**A0ABI7X3A1 – Ras-related protein Rab-14, Felis catus**

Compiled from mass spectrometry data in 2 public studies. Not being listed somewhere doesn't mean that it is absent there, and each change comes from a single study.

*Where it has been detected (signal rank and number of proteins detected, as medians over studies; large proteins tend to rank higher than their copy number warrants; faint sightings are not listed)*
* brain | #280 of 1300 (1 study)
* renal cortex | #490 of 2600 (1 study)
* renal medulla | #540 of 2400 (1 study)